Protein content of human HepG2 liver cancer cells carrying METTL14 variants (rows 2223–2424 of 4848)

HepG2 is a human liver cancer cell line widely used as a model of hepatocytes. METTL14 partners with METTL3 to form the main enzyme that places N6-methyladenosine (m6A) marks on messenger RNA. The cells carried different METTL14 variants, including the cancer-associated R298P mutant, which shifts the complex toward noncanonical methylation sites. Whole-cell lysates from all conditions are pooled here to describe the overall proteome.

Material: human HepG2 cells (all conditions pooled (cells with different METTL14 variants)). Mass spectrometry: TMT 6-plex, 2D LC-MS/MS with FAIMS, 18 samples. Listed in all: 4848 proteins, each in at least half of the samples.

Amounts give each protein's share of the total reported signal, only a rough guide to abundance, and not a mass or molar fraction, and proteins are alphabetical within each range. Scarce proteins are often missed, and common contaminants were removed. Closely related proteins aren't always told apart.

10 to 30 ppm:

| gene | accession | description |
| --- | --- | --- |
| AARSD1 | Q9BTE6 | Alanyl-tRNA editing protein Aarsd1 |
| ABT1 | Q9ULW3 | Activator of basal transcription 1 |
| ACOT13 | Q9NPJ3 | Acyl-coenzyme A thioesterase 13 |
| ACOX3 | O15254 | Peroxisomal acyl-coenzyme A oxidase 3 |
| ADD3 | Q9UEY8 | Gamma-adducin |
| ADPGK | Q9BRR6 | ADP-dependent glucokinase |
| AGRN | O00468 | Agrin |
| AKT1 | P31749 | RAC-alpha serine/threonine-protein kinase |
| APIP | Q96GX9 | Methylthioribulose-1-phosphate dehydratase |
| ARFIP2 | P53365 | Arfaptin-2 |
| ASMTL | O95671 | Probable bifunctional dTTP/UTP pyrophosphatase/methyltransferase protein |
| ATG3 | Q9NT62 | Ubiquitin-like-conjugating enzyme ATG3 |
| ATOX1 | O00244 | Copper transport protein ATOX1 |
| ATP6V0D1 | P61421 | V-type proton ATPase subunit d 1 |
| ATP6V1F | Q16864 | V-type proton ATPase subunit F |
| ATRN | O75882 | Attractin |
| B2M | P61769 | Beta-2-microglobulin |
| BCL2L1 | Q07817 | Bcl-2-like protein 1 |
| BPTF | Q12830 | Nucleosome-remodeling factor subunit BPTF |
| C11orf68 | Q9H3H3 | UPF0696 protein C11orf68 |
| CAPN7 | Q9Y6W3 | Calpain-7 |
| CCDC22 | O60826 | Coiled-coil domain-containing protein 22 |
| CCNYL1 | Q8N7R7 | Cyclin-Y-like protein 1 |
| CDK9 | P50750 | Cyclin-dependent kinase 9 |
| CEACAM1 | P13688 | Cell adhesion molecule CEACAM1 |
| CERT1 | Q9Y5P4 | Ceramide transfer protein |
| CIRBP | Q14011 | Cold-inducible RNA-binding protein |
| CLU | P10909 | Clusterin |
| COG6 | Q9Y2V7 | Conserved oligomeric Golgi complex subunit 6 |
| CORO7 | P57737 | Coronin-7 |
| COX6C | P09669 | Cytochrome c oxidase subunit 6C |
| CROCC | Q5TZA2 | Rootletin |
| CSK | P41240 | Tyrosine-protein kinase CSK |
| CSTF3 | Q12996 | Cleavage stimulation factor subunit 3 |
| CYC1 | P08574 | Cytochrome c1, heme protein, mitochondrial |
| CYCS | P99999 | Cytochrome c |
| DAG1 | Q14118 | Dystroglycan 1 |
| DDAH2 | O95865 | Putative hydrolase DDAH2 |
| DDX18 | Q9NVP1 | ATP-dependent RNA helicase DDX18 |
| DDX3Y | O15523 | ATP-dependent RNA helicase DDX3Y |
| DHX16 | O60231 | Pre-mRNA-splicing factor ATP-dependent RNA helicase DHX16 |
| DPM1 | O60762 | Dolichol-phosphate mannosyltransferase subunit 1 |
| DPYSL5 | Q9BPU6 | Dihydropyrimidinase-related protein 5 |
| DYNC1LI1 | Q9Y6G9 | Cytoplasmic dynein 1 light intermediate chain 1 |
| EIF1 | P41567 | Eukaryotic translation initiation factor 1 |
| EIF2AK2 | P19525 | Interferon-induced, double-stranded RNA-activated protein kinase |
| ENPP1 | P22413 | Ectonucleotide pyrophosphatase/phosphodiesterase family member 1 |
| ERLEC1 | Q96DZ1 | Endoplasmic reticulum lectin 1 |
| EXOSC10 | Q01780 | Exosome complex component 10 |
| EXOSC6 | Q5RKV6 | Exosome complex component MTR3 |
| EXOSC8 | Q96B26 | Exosome complex component RRP43 |
| F2 | P00734 | Prothrombin |
| FBXO7 | Q9Y3I1 | F-box only protein 7 |
| FKBP8 | Q14318 | Peptidyl-prolyl cis-trans isomerase FKBP8 |
| FNTB | P49356 | Protein farnesyltransferase subunit beta |
| FTSJ3 | Q8IY81 | pre-rRNA 2'-O-ribose RNA methyltransferase FTSJ3 |
| GABARAPL2 | P60520 | Gamma-aminobutyric acid receptor-associated protein-like 2 |
| GAK | O14976 | Cyclin-G-associated kinase |
| GID8 | Q9NWU2 | Glucose-induced degradation protein 8 homolog |
| GLMN | Q92990 | Glomulin |
| GOLGA3 | Q08378 | Golgin subfamily A member 3 |
| GSTM2 | P28161 | Glutathione S-transferase Mu 2 |
| GTF2B | Q00403 | Transcription initiation factor IIB |
| GTPBP4 | Q9BZE4 | GTP-binding protein 4 |
| H1-10 | Q92522 | Histone H1.10 |
| HDAC2 | Q92769 | Histone deacetylase 2 |
| HDHD3 | Q9BSH5 | Haloacid dehalogenase-like hydrolase domain-containing protein 3 |
| HEATR5A | Q86XA9 | HEAT repeat-containing protein 5A |
| HLA-C | P10321 | HLA class I histocompatibility antigen, C alpha chain |
| HSP90AB4P | Q58FF6 | Putative heat shock protein HSP 90-beta 4 |
| IAH1 | Q2TAA2 | Isoamyl acetate-hydrolyzing esterase 1 homolog |
| INF2 | Q27J81 | Inverted formin-2 |
| INSR | P06213 | Insulin receptor |
| ISCA2 | Q86U28 | Iron-sulfur cluster assembly 2 homolog, mitochondrial |
| ISCU | Q9H1K1 | Iron-sulfur cluster assembly enzyme ISCU |
| KDM3B | Q7LBC6 | Lysine-specific demethylase 3B |
| KGD4 | P82909 | Alpha-ketoglutarate dehydrogenase component 4 |
| KIF1B | O60333 | Kinesin-like protein KIF1B |
| LGMN | Q99538 | Legumain |
| LSM4 | Q9Y4Z0 | U6 snRNA-associated Sm-like protein LSm4 |
| LSM8 | O95777 | U6 snRNA-associated Sm-like protein LSm8 |
| LUC7L3 | O95232 | Luc7-like protein 3 |
| LYAR | Q9NX58 | Cell growth-regulating nucleolar protein |
| LYRM4 | Q9HD34 | LYR motif-containing protein 4 |
| MALT1 | Q9UDY8 | Mucosa-associated lymphoid tissue lymphoma translocation protein 1 |
| MAPKAPK2 | P49137 | MAP kinase-activated protein kinase 2 |
| MARS2 | Q96GW9 | Methionine--tRNA ligase, mitochondrial |
| MCAT | Q8IVS2 | Malonyl-CoA-acyl carrier protein transacylase, mitochondrial |
| MFAP1 | P55081 | Microfibrillar-associated protein 1 |
| MIEN1 | Q9BRT3 | Migration and invasion enhancer 1 |
| MRE11 | P49959 | Double-strand break repair protein MRE11 |
| MRI1 | Q9BV20 | Methylthioribose-1-phosphate isomerase |
| MRPL21 | Q7Z2W9 | Large ribosomal subunit protein bL21m |
| MRPL35 | Q9NZE8 | Large ribosomal subunit protein bL35m |
| MRPL41 | Q8IXM3 | Large ribosomal subunit protein mL41 |
| MRPS12 | O15235 | Small ribosomal subunit protein uS12m |
| MRPS33 | Q9Y291 | Small ribosomal subunit protein mS33 |
| MRPS35 | P82673 | Small ribosomal subunit protein mS35 |
| MXRA7 | P84157 | Matrix-remodeling-associated protein 7 |
| MYBBP1A | Q9BQG0 | Myb-binding protein 1A |
| NAGLU | P54802 | Alpha-N-acetylglucosaminidase |
| NCAPH | Q15003 | Condensin complex subunit 2 |
| NCKAP1 | Q9Y2A7 | Nck-associated protein 1 |
| NDRG1 | Q92597 | Protein NDRG1 |
| NDUFA8 | P51970 | NADH dehydrogenase [ubiquinone] 1 alpha subcomplex subunit 8 |
| NDUFV1 | P49821 | NADH dehydrogenase [ubiquinone] flavoprotein 1, mitochondrial |
| NELFB | Q8WX92 | Negative elongation factor B |
| NELFE | P18615 | Negative elongation factor E |
| NNT | Q13423 | NAD(P) transhydrogenase, mitochondrial |
| NOB1 | Q9ULX3 | RNA-binding protein NOB1 |
| NOSIP | Q9Y314 | Nitric oxide synthase-interacting protein |
| NUDT15 | Q9NV35 | Nucleotide triphosphate diphosphatase NUDT15 |
| ORM1 | P02763 | Alpha-1-acid glycoprotein 1 |
| P3H3 | Q8IVL6 | Prolyl 3-hydroxylase 3 |
| PAF1 | Q8N7H5 | RNA polymerase II-associated factor 1 homolog |
| PANK2 | Q9BZ23 | Pantothenate kinase 2, mitochondrial |
| PARP1 | P09874 | Poly [ADP-ribose] polymerase 1 |
| PARVA | Q9NVD7 | Alpha-parvin |
| PBXIP1 | Q96AQ6 | Pre-B-cell leukemia transcription factor-interacting protein 1 |
| PDCD10 | Q9BUL8 | Programmed cell death protein 10 |
| PES1 | O00541 | Pescadillo homolog |
| PEX14 | O75381 | Peroxisomal membrane protein PEX14 |
| PICALM | Q13492 | Phosphatidylinositol-binding clathrin assembly protein |
| PLS1 | Q14651 | Plastin-1 |
| PMVK | Q15126 | Phosphomevalonate kinase |
| POGLUT3 | Q7Z4H8 | Protein O-glucosyltransferase 3 |
| POLR2H | P52434 | DNA-directed RNA polymerases I, II, and III subunit RPABC3 |
| POLR3B | Q9NW08 | DNA-directed RNA polymerase III subunit RPC2 |
| PPL | O60437 | Periplakin |
| PPM1B | O75688 | Protein phosphatase 1B |
| PPP1R14B | Q96C90 | Protein phosphatase 1 regulatory subunit 14B |
| PPP3R1 | P63098 | Calcineurin subunit B type 1 |
| PPP4R1 | Q8TF05 | Serine/threonine-protein phosphatase 4 regulatory subunit 1 |
| PPP6R2 | O75170 | Serine/threonine-protein phosphatase 6 regulatory subunit 2 |
| PRIM1 | P49642 | DNA primase small subunit |
| PRKAG1 | P54619 | 5'-AMP-activated protein kinase subunit gamma-1 |
| PRORP | O15091 | Mitochondrial ribonuclease P catalytic subunit |
| PSMB8 | P28062 | Proteasome subunit beta type-8 |
| PTPRK | Q15262 | Receptor-type tyrosine-protein phosphatase kappa |
| PUS10 | Q3MIT2 | tRNA pseudouridine synthase Pus10 |
| PYCR2 | Q96C36 | Pyrroline-5-carboxylate reductase 2 |
| RAB5B | P61020 | Ras-related protein Rab-5B |
| RAP2C | Q9Y3L5 | Ras-related protein Rap-2c |
| RASSF4 | Q9H2L5 | Ras association domain-containing protein 4 |
| REEP6 | Q96HR9 | Receptor expression-enhancing protein 6 |
| RFC2 | P35250 | Replication factor C subunit 2 |
| RFC3 | P40938 | Replication factor C subunit 3 |
| RNASET2 | O00584 | Ribonuclease T2 |
| ROBO1 | Q9Y6N7 | Roundabout homolog 1 |
| RPL29 | P47914 | Large ribosomal subunit protein eL29 |
| RPL37A | P61513 | Large ribosomal subunit protein eL43 |
| RPTOR | Q8N122 | Regulatory-associated protein of mTOR |
| RRP12 | Q5JTH9 | RRP12-like protein |
| SAAL1 | Q96ER3 | Protein SAAL1 |
| SCAMP3 | O14828 | Secretory carrier-associated membrane protein 3 |
| SEC11A | P67812 | Signal peptidase complex catalytic subunit SEC11A |
| SEC62 | Q99442 | Translocation protein SEC62 |
| SETD3 | Q86TU7 | Actin-histidine N-methyltransferase |
| SIGMAR1 | Q99720 | Sigma non-opioid intracellular receptor 1 |
| SLC2A2 | P11168 | Solute carrier family 2, facilitated glucose transporter member 2 |
| SLC5A6 | Q9Y289 | Sodium-dependent multivitamin transporter |
| SMARCAD1 | Q9H4L7 | SWI/SNF-related matrix-associated actin-dependent regulator of chromatin subfamily A containing DEAD/H box 1 |
| SMN1 | Q16637 | Survival motor neuron protein |
| SNRPF | P62306 | Small nuclear ribonucleoprotein F |
| SNTB2 | Q13425 | Beta-2-syntrophin |
| SNW1 | Q13573 | SNW domain-containing protein 1 |
| SORL1 | Q92673 | Sortilin-related receptor |
| SPECC1 | Q5M775 | Cytospin-B |
| SQLE | Q14534 | Squalene monooxygenase |
| SRP19 | P09132 | Signal recognition particle 19 kDa protein |
| SRPK1 | Q96SB4 | SRSF protein kinase 1 |
| SRXN1 | Q9BYN0 | Sulfiredoxin-1 |
| STX4 | Q12846 | Syntaxin-4 |
| SWAP70 | Q9UH65 | Switch-associated protein 70 |
| TCEA3 | O75764 | Transcription elongation factor A protein 3 |
| TELO2 | Q9Y4R8 | Telomere length regulation protein TEL2 homolog |
| TFB2M | Q9H5Q4 | Dimethyladenosine transferase 2, mitochondrial |
| TIGAR | Q9NQ88 | Fructose-2,6-bisphosphatase TIGAR |
| TK1 | P04183 | Thymidine kinase, cytosolic |
| TMEM87A | Q8NBN3 | Transmembrane protein 87A |
| TMT1B | Q6UX53 | Thiol S-methyltransferase TMT1B |
| TMX3 | Q96JJ7 | Protein disulfide-isomerase TMX3 |
| TRIM24 | O15164 | Transcription intermediary factor 1-alpha |
| TRMT61A | Q96FX7 | tRNA (adenine(58)-N(1))-methyltransferase catalytic subunit TRMT61A |
| TSPAN6 | O43657 | Tetraspanin-6 |
| TTN | Q8WZ42 | Titin |
| TXNDC9 | O14530 | Thioredoxin domain-containing protein 9 |
| UQCRB | P14927 | Cytochrome b-c1 complex subunit 7 |
| UQCRFS1/UQCRFS1P1 | P47985 | Cytochrome b-c1 complex subunit Rieske, mitochondrial |
| USP34 | Q70CQ2 | Ubiquitin carboxyl-terminal hydrolase 34 |
| USP47 | Q96K76 | Ubiquitin carboxyl-terminal hydrolase 47 |
| VAC14 | Q08AM6 | Protein VAC14 homolog |
| VDAC2 | P45880 | Non-selective voltage-gated ion channel VDAC2 |
| VPS4B | O75351 | Vacuolar protein sorting-associated protein 4B |
| WDR5 | P61964 | WD repeat-containing protein 5 |
| WFS1 | O76024 | Wolframin |
| WNK1 | Q9H4A3 | Serine/threonine-protein kinase WNK1 |
| ZC3H15 | Q8WU90 | Zinc finger CCCH domain-containing protein 15 |
| ZC3HAV1 | Q7Z2W4 | Zinc finger CCCH-type antiviral protein 1 |
| ZC3HAV1L | Q96H79 | Zinc finger CCCH-type antiviral protein 1-like |
| ZFPL1 | O95159 | Zinc finger protein-like 1 |
| ZW10 | O43264 | Centromere/kinetochore protein zw10 homolog |